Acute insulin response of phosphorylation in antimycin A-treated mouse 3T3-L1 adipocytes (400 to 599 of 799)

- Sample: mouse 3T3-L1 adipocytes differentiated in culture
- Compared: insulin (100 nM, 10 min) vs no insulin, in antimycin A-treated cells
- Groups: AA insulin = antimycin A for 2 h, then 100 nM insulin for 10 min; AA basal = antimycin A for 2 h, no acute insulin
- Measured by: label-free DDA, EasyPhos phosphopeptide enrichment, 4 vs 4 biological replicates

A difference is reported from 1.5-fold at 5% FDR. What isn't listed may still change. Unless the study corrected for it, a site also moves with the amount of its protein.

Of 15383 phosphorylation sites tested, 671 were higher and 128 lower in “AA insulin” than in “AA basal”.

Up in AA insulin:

| symbol | site | accession | name | fold change | consistent replicates | q |
| --- | --- | --- | --- | --- | --- | --- |
| Gab2 | S211 | Q9Z1S8 | GRB2-associated-binding protein 2 | 4x | 4/4 | 0.0005 |
| Ttc1 | S30 | Q91Z38 | Tetratricopeptide repeat protein 1 | 4x | 4/4 | 0.02 |
| Ncor2 | S67 | Q9WU42 | Nuclear receptor corepressor 2 | 4x | 4/4 | 0.006 |
| Irs1 | S267 | P35569 | Insulin receptor substrate 1 | 4x | 3/3 | 0.008 |
| Stat3 | T716 | P42227 | Signal transducer and activator of transcription 3 | 3.9x | 4/4 | 0.02 |
| Cast | S518 | P51125 | Calpastatin | 3.9x | 4/4 | 0.001 |
| Eva1b | S70 | Q8K2Y3 | Protein eva-1 homolog B | 3.9x | 4/4 | 0.02 |
| Ahnak | S283 | E9Q616 | AHNAK nucleoprotein | 3.9x | 4/4 | 0.05 |
| Dync1li1 | T513 | Q8R1Q8 | Cytoplasmic dynein 1 light intermediate chain 1 | 3.9x | 4/4 | 0.02 |
| Ccdc88a | S1417 | Q5SNZ0 | Girdin | 3.9x | 3/3 | 0.002 |
| Fam83h | S1128 | Q148V8 | Protein FAM83H | 3.9x | 4/4 | 0.006 |
| Arhgef12 | S341 | Q8R4H2 | Rho guanine nucleotide exchange factor 12 | 3.9x | 4/4 | 0.0004 |
| Stmn1 | S25 | P54227 | Stathmin | 3.9x | 4/4 | 0.002 |
| Ranbp3 | T165 | Q9CT10 | Ran-binding protein 3 | 3.9x | 3/3 | 0.009 |
| Rps6ka4 | S771 | Q9Z2B9 | Ribosomal protein S6 kinase alpha-4 | 3.8x | 4/4 | 0.006 |
| Bbx | S159 | Q8VBW5 | HMG box transcription factor BBX | 3.8x | 4/4 | 0.001 |
| Bcl9l | S939 | Q67FY2 | B-cell CLL/lymphoma 9-like protein | 3.8x | 4/4 | 0.0002 |
| Cep170b | S1166 | Q80U49 | Centrosomal protein of 170 kDa protein B | 3.8x | 4/4 | 0.0001 |
| Gab1 | Y448 | Q9QYY0 | GRB2-associated-binding protein 1 | 3.8x | 2/2 | 0.04 |
| Erbin | S1171 | Q80TH2 | Erbin | 3.8x | 4/4 | 0.004 |
| Cep350 | S1259 | E9Q309 | Centrosome-associated protein 350 | 3.7x | 4/4 | 0.01 |
| Phf14 | S828 | Q9D4H9 | PHD finger protein 14 | 3.7x | 4/4 | 0.0003 |
| Bod1l | S637 | E9Q6J5 | Biorientation of chromosomes in cell division protein 1-like 1 | 3.7x | 4/4 | 0.008 |
| Dennd1b | S633 | Q3U1T9 | DENN domain-containing protein 1B | 3.7x | 3/3 | 0.01 |
| Arhgap35 | S589 | Q91YM2 | Rho GTPase-activating protein 35 | 3.7x | 4/4 | 0.0003 |
| Kif21a | S857 | Q9QXL2 | Kinesin-like protein KIF21A | 3.7x | 4/4 | 0.003 |
| Cep170b | S653 | Q80U49 | Centrosomal protein of 170 kDa protein B | 3.7x | 4/4 | 0.0005 |
| Cobll1 | S770 | Q3UMF0 | Cordon-bleu protein-like 1 | 3.7x | 4/4 | 6e-05 |
| Prkag2 | S71 | Q91WG5 | 5'-AMP-activated protein kinase subunit gamma-2 | 3.7x | 4/4 | 0.02 |
| Cmtm4 | T192 | Q8CJ61 | CKLF-like MARVEL transmembrane domain-containing protein 4 | 3.6x | 3/3 | 0.03 |
| Atg2b | S1741 | Q80XK6 | Autophagy-related protein 2 homolog B | 3.6x | 4/4 | 0.003 |
| Add1 | S12 | Q9QYC0 | Alpha-adducin | 3.6x | 4/4 | 0.004 |
| Bcl9l | S951 | Q67FY2 | B-cell CLL/lymphoma 9-like protein | 3.6x | 4/4 | 9e-05 |
| Prr14 | S135 | Q7TPN9 | Proline-rich protein 14 | 3.6x | 4/4 | 0.0005 |
| Sipa1l2 | S1461 | Q80TE4 | Signal-induced proliferation-associated 1-like protein 2 | 3.6x | 4/4 | 0.0002 |
| Trim28 | S489 | Q62318 | Transcription intermediary factor 1-beta | 3.6x | 4/4 | 0.01 |
| Akap11 | S444 | E9Q774 |  | 3.6x | 4/4 | 0.02 |
| Pdap1 | S176 | Q3UHX2 | 28 kDa heat- and acid-stable phosphoprotein | 3.6x | 4/4 | 0.007 |
| Ncor1 | S509 | Q60974 | Nuclear receptor corepressor 1 | 3.6x | 4/4 | 0.002 |
| Phf3 | S658 | B2RQG2 | PHD finger protein 3 | 3.6x | 4/4 | 0.001 |
| Bcl9l | T954 | Q67FY2 | B-cell CLL/lymphoma 9-like protein | 3.6x | 4/4 | 8e-05 |
| Cep350 | S1256 | E9Q309 | Centrosome-associated protein 350 | 3.5x | 4/4 | 0.02 |
| Son | S1021 | Q9QX47 | Protein SON | 3.5x | 4/4 | 0.01 |
| Dbnl | S291 | Q62418 | Drebrin-like protein | 3.5x | 4/4 | 0.0005 |
| Prkaa1 | S496 | Q5EG47 | 5'-AMP-activated protein kinase catalytic subunit alpha-1 | 3.5x | 4/4 | 7e-05 |
| Zfp395 | S444 | E9Q5N9 | Zinc finger protein 395 | 3.5x | 4/4 | 0.01 |
| Oxr1 | S202 | Q4KMM3 | Oxidation resistance protein 1 | 3.5x | 4/4 | 0.05 |
| Myo10 | S961 | F8VQB6 | Unconventional myosin-X | 3.5x | 3/3 | 0.04 |
| Ttyh2 | Y509 | Q3TH73 | Protein tweety homolog 2 | 3.4x | 4/4 | 0.02 |
| Nhsl2 | S1067 | B1AXH1 | NHS-like protein 2 | 3.4x | 4/4 | 0.02 |
| Zc3hav1 | S350 | Q3UPF5 | Zinc finger CCCH-type antiviral protein 1 | 3.4x | 3/3 | 0.0005 |
| Ncor1 | S70 | Q60974 | Nuclear receptor corepressor 1 | 3.4x | 4/4 | 0.004 |
| Wnk4 | S676 | Q80UE6 | Serine/threonine-protein kinase WNK4 | 3.4x | 4/4 | 0.001 |
| Camsap2 | T838 | Q8C1B1 | Calmodulin-regulated spectrin-associated protein 2 | 3.4x | 3/3 | 0.03 |
| Gab2 | S142 | Q9Z1S8 | GRB2-associated-binding protein 2 | 3.4x | 4/4 | 0.02 |
| Rps6ka3 | T365 | P18654 | Ribosomal protein S6 kinase alpha-3 | 3.4x | 4/4 | 0.001 |
| Ahctf1 | S1928 | Q8CJF7 | Protein ELYS | 3.4x | 4/4 | 0.002 |
| Sowahc | S391 | Q8C0J6 | Ankyrin repeat domain-containing protein SOWAHC | 3.4x | 4/4 | 0.006 |
| Msl3 | T409 | Q9WVG9 | MSL complex subunit 3 | 3.4x | 4/4 | 0.009 |
| Prag1 | S131 | Q571I4 | Inactive tyrosine-protein kinase PRAG1 | 3.4x | 4/4 | 0.0005 |
| Jmjd1c | S520 | Q69ZK6 | Probable JmjC domain-containing histone demethylation protein 2C | 3.4x | 4/4 | 0.04 |
| Ppp1r12a | S507 | Q9DBR7 | Protein phosphatase 1 regulatory subunit 12A | 3.3x | 4/4 | 0.0004 |
| Plekhf2 | S226 | Q91WB4 | Pleckstrin homology domain-containing family F member 2 | 3.3x | 4/4 | 0.0002 |
| Leng1 | S59 | Q9DB98 | Leukocyte receptor cluster member 1 homolog | 3.3x | 4/4 | 0.005 |
| Sgta | S307 | Q8BJU0 | Small glutamine-rich tetratricopeptide repeat-containing protein alpha | 3.3x | 4/4 | 0.0005 |
| Irs1 | S1096 | P35569 | Insulin receptor substrate 1 | 3.3x | 4/4 | 0.0005 |
| Trio | S2458 | Q0KL02 | Triple functional domain protein | 3.3x | 4/4 | 0.04 |
| Mknk2 | S74 | Q8CDB0 | MAP kinase-interacting serine/threonine-protein kinase 2 | 3.2x | 4/4 | 0.007 |
| Dock5 | S1832 | B2RY04 | Dedicator of cytokinesis protein 5 | 3.2x | 4/4 | 0.0001 |
| Pcm1 | S384 | Q9R0L6 | Pericentriolar material 1 protein | 3.2x | 4/4 | 0.0001 |
| Ranbp2 | T2342 | Q9ERU9 | E3 SUMO-protein ligase RanBP2 | 3.2x | 4/4 | 0.03 |
| Glyr1 | S130 | Q922P9 | Cytokine-like nuclear factor N-PAC | 3.2x | 4/4 | 0.01 |
| Rprd2 | S1117 | Q6NXI6 | Regulation of nuclear pre-mRNA domain-containing protein 2 | 3.2x | 4/4 | 0.008 |
| Phactr4 | S174 | Q501J7 | Phosphatase and actin regulator 4 | 3.2x | 4/4 | 0.04 |
| Irf2bp2 | T377 | E9Q1P8 | Interferon regulatory factor 2-binding protein 2 | 3.2x | 3/3 | 0.001 |
| Sh3d19 | S274 | Q91X43 | SH3 domain-containing protein 19 | 3.2x | 4/4 | 0.001 |
| Nfatc3 | T343 | P97305 | Nuclear factor of activated T-cells, cytoplasmic 3 | 3.2x | 4/4 | 0.0004 |
| Trrap | S775 | Q80YV3 | Transformation/transcription domain-associated protein | 3.2x | 4/4 | 0.004 |
| Irf2bp2 | T375 | E9Q1P8 | Interferon regulatory factor 2-binding protein 2 | 3.2x | 3/3 | 0.0008 |
| Eif4ebp2 | S65 | P70445 | Eukaryotic translation initiation factor 4E-binding protein 2 | 3.2x | 4/4 | 0.0006 |
| Dagla | S954 | Q6WQJ1 | Diacylglycerol lipase-alpha | 3.2x | 4/4 | 0.009 |
| Ap4e1 | S851 | Q80V94 | AP-4 complex subunit epsilon-1 | 3.1x | 4/4 | 0.001 |
| Afg2a | S244 | Q3UMC0 | ATPase family gene 2 protein homolog A | 3.1x | 4/4 | 0.004 |
| Pi4k2a | S51 | Q2TBE6 | Phosphatidylinositol 4-kinase type 2-alpha | 3.1x | 4/4 | 0.0006 |
| Arhgap5 | S968 | P97393 | Rho GTPase-activating protein 5 | 3.1x | 4/4 | 0.003 |
| Sipa1l1 | T1551 | Q8C0T5 | Signal-induced proliferation-associated 1-like protein 1 | 3.1x | 4/4 | 0.02 |
| Dync1i2 | S81 | O88487 | Cytoplasmic dynein 1 intermediate chain 2 | 3.1x | 4/4 | 0.009 |
| Plekhg3 | S76 | Q4VAC9 | Pleckstrin homology domain-containing family G member 3 | 3.1x | 4/4 | 0.0006 |
| Rbbp6 | S1625 | P97868 | E3 ubiquitin-protein ligase RBBP6 | 3.1x | 4/4 | 0.0003 |
| Nopchap1 | S66 | Q9CX66 | NOP protein chaperone 1 | 3.1x | 4/4 | 0.03 |
| Taf15 | S373 | Q8BQ46 | TAF15 RNA polymerase II, TATA box binding protein (TBP)-associated factor | 3.1x | 4/4 | 0.003 |
| Tns2 | S1003 | Q8CGB6 | Tensin-2 | 3.1x | 4/4 | 0.0002 |
| Eif4enif1 | S300 | Q9EST3 | Eukaryotic translation initiation factor 4E transporter | 3.1x | 4/4 | 0.05 |
| Nop56 | S554 | Q9D6Z1 | Nucleolar protein 56 | 3.1x | 4/4 | 0.001 |
| Ranbp3 | S58 | Q9CT10 | Ran-binding protein 3 | 3.1x | 4/4 | 0.0001 |
| Cep170 | S1237 | Q6A065 | Centrosomal protein of 170 kDa | 3.1x | 2/2 | 0.04 |
| Prrc2b | S415 | Q7TPM1 | Protein PRRC2B | 3.1x | 4/4 | 0.0007 |
| Paat | S423 | Q9D2Q3 | ATPase PAAT | 3x | 4/4 | 0.02 |
| Parg | S297 | O88622 | Poly(ADP-ribose) glycohydrolase | 3x | 4/4 | 0.02 |
| Cobll1 | S521 | Q3UMF0 | Cordon-bleu protein-like 1 | 3x | 4/4 | 0.002 |
| Stat3 | S727 | P42227 | Signal transducer and activator of transcription 3 | 3x | 4/4 | 0.02 |
| Stat1 | S727 | P42225 | Signal transducer and activator of transcription 1 | 3x | 4/4 | 0.004 |
| Zc3h11a | S740 | Q6NZF1 | Zinc finger CCCH domain-containing protein 11A | 3x | 4/4 | 0.0005 |
| Wdr33 | S999 | Q8K4P0 | pre-mRNA 3' end processing protein WDR33 | 3x | 4/4 | 0.0005 |
| Irs1 | S522 | P35569 | Insulin receptor substrate 1 | 3x | 4/4 | 0.0006 |
| Irs1 | S526 | P35569 | Insulin receptor substrate 1 | 3x | 4/4 | 0.0003 |
| Fam114a1 | T186 | Q9D281 | Protein Noxp20 | 3x | 4/4 | 0.02 |
| Prdx1 | S30 | P35700 | Peroxiredoxin-1 | 3x | 3/3 | 0.04 |
| Tbc1d4 | S673 | Q8BYJ6 | TBC1 domain family member 4 | 3x | 4/4 | 0.001 |
| Tpr | T2184 | F6ZDS4 | Nucleoprotein TPR | 3x | 4/4 | 0.02 |
| Morc3 | S563 | F7BJB9 | MORC family CW-type zinc finger protein 3 | 2.9x | 4/4 | 0.001 |
| Dab2 | S401 | P98078 | Disabled homolog 2 | 2.9x | 4/4 | 0.02 |
| Mideas | T647 and/or S653 | E9Q2I4 | Mitotic deacetylase associated SANT domain protein | 2.9x | 4/4 | 0.0002 |
| Cavin1 | Y310 | O54724 | Caveolae-associated protein 1 | 2.9x | 4/4 | 0.02 |
| Tpd52l2 | S12 | Q9CYZ2 | Tumor protein D54 | 2.9x | 4/4 | 0.006 |
| Araf | S263 | P04627 | Serine/threonine-protein kinase A-Raf | 2.9x | 2/2 | 0.02 |
| Vmn1r210 | S153 | Q8R274 | Vomeronasal type-1 receptor | 2.9x | 4/4 | 0.0001 |
| Palld | S901 | Q9ET54 | Palladin | 2.9x | 4/4 | 0.0002 |
| Lrrfip1 | S302 | Q3UZ39 | Leucine-rich repeat flightless-interacting protein 1 | 2.8x | 4/4 | 0.0005 |
| Fam193a | S648 | Q8CGI1 | Protein FAM193A | 2.8x | 4/4 | 0.001 |
| Trafd1 | S450 | Q3UDK1 | TRAF-type zinc finger domain-containing protein 1 | 2.8x | 4/4 | 0.002 |
| Bltp3b | S1111 | A2RSJ4 | Bridge-like lipid transfer protein family member 3B | 2.8x | 4/4 | 0.04 |
| Vgll4 | S58 | Q80V24 | Transcription cofactor vestigial-like protein 4 | 2.8x | 4/4 | 0.0001 |
| Matr3 | S188 | Q8K310 | Matrin-3 | 2.8x | 4/4 | 0.0001 |
| Larp1 | T765 | Q6ZQ58 | La-related protein 1 | 2.8x | 4/4 | 0.04 |
| Cast | S303 | P51125 | Calpastatin | 2.8x | 4/4 | 0.001 |
| Pdcd11 | S1468 | Q6NS46 | Protein RRP5 homolog | 2.7x | 4/4 | 0.01 |
| Mideas | S456 | E9Q2I4 | Mitotic deacetylase associated SANT domain protein | 2.7x | 4/4 | 0.0004 |
| Toe1 | S349 | Q9D2E2 | Target of EGR1 protein 1 | 2.7x | 4/4 | 0.01 |
| Anks1a | S903 | P59672 | Ankyrin repeat and SAM domain-containing protein 1A | 2.7x | 4/4 | 0.0002 |
| Stard13 | T579 | Q923Q2 | StAR-related lipid transfer protein 13 | 2.7x | 3/3 | 0.02 |
| Nup50 | S234 | Q9JIH2 | Nuclear pore complex protein Nup50 | 2.7x | 4/4 | 0.002 |
| Agap3 | T477 | Q8VHH5 | Arf-GAP with GTPase, ANK repeat and PH domain-containing protein 3 | 2.7x | 3/3 | 0.04 |
| Camsap2 | S836 | Q8C1B1 | Calmodulin-regulated spectrin-associated protein 2 | 2.7x | 4/4 | 0.002 |
| Cav1 | Y14 | P49817 | Caveolin-1 | 2.7x | 4/4 | 0.0004 |
| Champ1 | S532 | Q8K327 | Chromosome alignment-maintaining phosphoprotein 1 | 2.7x | 4/4 | 0.003 |
| C2cd5 | T285 | Q7TPS5 | C2 domain-containing protein 5 | 2.7x | 4/4 | 0.03 |
| Spen | T1234 | Q62504 | Msx2-interacting protein | 2.7x | 4/4 | 0.02 |
| Ahnak | S178 | E9Q616 | AHNAK nucleoprotein | 2.6x | 4/4 | 0.0008 |
| Cmtm4 | S194 | Q8CJ61 | CKLF-like MARVEL transmembrane domain-containing protein 4 | 2.6x | 4/4 | 0.001 |
| Lpin1 | S923 | Q91ZP3 | Phosphatidate phosphatase LPIN1 | 2.6x | 4/4 | 0.0003 |
| Prrc2a | S1108 | Q7TSC1 | Protein PRRC2A | 2.6x | 4/4 | 0.04 |
| Reps1 | S708 | O54916 | RalBP1-associated Eps domain-containing protein 1 | 2.6x | 4/4 | 0.0002 |
| Pds5a | S1300 | Q6A026 | Sister chromatid cohesion protein PDS5 homolog A | 2.6x | 4/4 | 0.001 |
| Ino80b | S26 | Q99PT3 | INO80 complex subunit B | 2.6x | 4/4 | 0.02 |
| Morc2a | S737 and/or S741 | Q69ZX6 | ATPase MORC2A | 2.6x | 4/4 | 0.0005 |
| Hexim1 | S52 | Q8R409 | Protein HEXIM1 | 2.6x | 4/4 | 0.0004 |
| Irs2 | S303 | P81122 | Insulin receptor substrate 2 | 2.6x | 4/4 | 0.0003 |
| Rps6kb1 | S447 | Q8BSK8 | Ribosomal protein S6 kinase beta-1 | 2.6x | 4/4 | 0.01 |
| Krcc1 | S180 | Q99JT5 | Lysine-rich coiled-coil protein 1 | 2.6x | 3/3 | 0.03 |
| Mknk2 | S220 | Q8CDB0 | MAP kinase-interacting serine/threonine-protein kinase 2 | 2.6x | 4/4 | 0.04 |
| Eml3 | S199 | Q8VC03 | Echinoderm microtubule-associated protein-like 3 | 2.5x | 4/4 | 0.003 |
| Tmf1 | S112 | B9EKI3 | TATA element modulatory factor | 2.5x | 4/4 | 0.01 |
| Srrm2 | S2224 | Q8BTI8 | Serine/arginine repetitive matrix protein 2 | 2.5x | 4/4 | 0.02 |
| Cdc42bpa | S1616 | Q3UU96 | Serine/threonine-protein kinase MRCK alpha | 2.5x | 4/4 | 0.004 |
| Atg2b | S1571 | Q80XK6 | Autophagy-related protein 2 homolog B | 2.5x | 3/3 | 0.02 |
| Bad | S112 | Q61337 | Bcl2-associated agonist of cell death | 2.5x | 4/4 | 0.005 |
| Pxn | S83 | Q8VI36 | Paxillin | 2.5x | 4/4 | 0.001 |
| Plekhg3 | S1291 | Q4VAC9 | Pleckstrin homology domain-containing family G member 3 | 2.5x | 4/4 | 0.02 |
| Stard13 | S572 | Q923Q2 | StAR-related lipid transfer protein 13 | 2.5x | 4/4 | 0.0008 |
| Ahdc1 | S1498 and/or T1502 | Q6PAL7 | Transcription factor Gibbin | 2.5x | 4/4 | 0.001 |
| Tom1 | S376 | O88746 | Target of Myb1 membrane trafficking protein | 2.5x | 4/4 | 0.004 |
| Usp24 | S2040 | B1AY13 | Ubiquitin carboxyl-terminal hydrolase 24 | 2.4x | 2/2 | 0.03 |
| Mknk2 | S446 | Q8CDB0 | MAP kinase-interacting serine/threonine-protein kinase 2 | 2.4x | 4/4 | 0.03 |
| Epb41l2 | Y606 | O70318 | Band 4.1-like protein 2 | 2.4x | 3/3 | 0.03 |
| Bcas3 | S480 | Q8CCN5 | BCAS3 microtubule associated cell migration factor | 2.4x | 4/4 | 0.04 |
| Dop1b | S1167 | Q3UHQ6 | Protein DOP1B | 2.4x | 4/4 | 0.009 |
| Yju2b | S300 | Q9D516 | Probable splicing factor YJU2B | 2.4x | 4/4 | 0.04 |
| Znf609 | S413 | Q8BZ47 | Zinc finger protein 609 | 2.4x | 4/4 | 0.007 |
| Cbx5 | S93 | Q61686 | Chromobox protein homolog 5 | 2.4x | 4/4 | 0.0005 |
| Mff | S131 | Q6PCP5 | Mitochondrial fission factor | 2.4x | 4/4 | 0.0003 |
| Itsn1 | S315 | Q9Z0R4 | Intersectin-1 | 2.4x | 4/4 | 0.007 |
| Pik3c2a | S261 | Q61194 | Phosphatidylinositol 4-phosphate 3-kinase C2 domain-containing subunit alpha | 2.4x | 4/4 | 0.02 |
| Rreb1 | S175 | Q3UH06 | Ras-responsive element-binding protein 1 | 2.4x | 4/4 | 0.0007 |
| Ube2o | S893 | Q6ZPJ3 | (E3-independent) E2 ubiquitin-conjugating enzyme UBE2O | 2.4x | 4/4 | 0.001 |
| Mtx3 | S311 | D3YTP3 | Metaxin | 2.4x | 4/4 | 0.002 |
| Zfyve16 | S884 | Q80U44 | Zinc finger FYVE domain-containing protein 16 | 2.4x | 4/4 | 0.0006 |
| Pwwp2b | S210 | E9Q9M8 | PWWP domain-containing protein 2B | 2.3x | 4/4 | 0.0008 |
| Fbxo42 | S365 | Q6PDJ6 | F-box only protein 42 | 2.3x | 4/4 | 0.03 |
| Sorbs1 | S1201 | Q62417 | Sorbin and SH3 domain-containing protein 1 | 2.3x | 4/4 | 0.003 |
| Prkaa1 | S356 | Q5EG47 | 5'-AMP-activated protein kinase catalytic subunit alpha-1 | 2.3x | 4/4 | 0.02 |
| Zzef1 | S1464 | Q5SSH7 | Zinc finger ZZ-type and EF-hand domain-containing protein 1 | 2.3x | 4/4 | 0.02 |
| Lrrc47 | S430 | Q505F5 | Leucine-rich repeat-containing protein 47 | 2.3x | 4/4 | 0.01 |
| Dlc1 | S406 | Q9R0Z9 | Rho GTPase-activating protein 7 | 2.3x | 4/4 | 0.005 |
| Sh3bp1 | S632 | P55194 | SH3 domain-binding protein 1 | 2.3x | 4/4 | 0.006 |
| Wdr91 | S257 | Q7TMQ7 | WD repeat-containing protein 91 | 2.3x | 4/4 | 0.04 |
| Rbm33 | S1032 | Q9CXK9 | RNA-binding protein 33 | 2.3x | 4/4 | 0.005 |
| Srsf11 | S235 | E9Q6E5 | Serine and arginine-rich splicing factor 11 | 2.3x | 4/4 | 0.004 |
| Carhsp1 | S53 | Q9CR86 | Calcium-regulated heat stable protein 1 | 2.3x | 4/4 | 0.0005 |
| Matr3 | S195 | Q8K310 | Matrin-3 | 2.3x | 4/4 | 0.006 |
| Vgll4 | S88 | Q80V24 | Transcription cofactor vestigial-like protein 4 | 2.3x | 4/4 | 0.02 |
| Nbea | S2405 | Q9EPN1 | Neurobeachin | 2.3x | 4/4 | 0.0005 |
| Gatad2b | S335 | Q8VHR5 | Transcriptional repressor p66-beta | 2.3x | 4/4 | 0.01 |
| Cfdp1 | S203 | O88271 | Craniofacial development protein 1 | 2.3x | 3/3 | 0.02 |
| Stmn1 | S16 | P54227 | Stathmin | 2.3x | 4/4 | 0.02 |
| Slx9 | S38 | P58468 | Ribosome biogenesis protein SLX9 homolog | 2.3x | 4/4 | 0.001 |
| Smcr8 | S416 | Q3UMB5 | Guanine nucleotide exchange protein SMCR8 | 2.3x | 4/4 | 0.004 |
| Hivep2 | S620 | Q3UHF7 | Transcription factor HIVEP2 | 2.3x | 3/3 | 0.04 |
| Taf9 | S149 | Q8VI33 | Transcription initiation factor TFIID subunit 9 | 2.3x | 4/4 | 0.001 |
| Tp53bp1 | S368 | P70399 | TP53-binding protein 1 | 2.3x | 4/4 | 0.04 |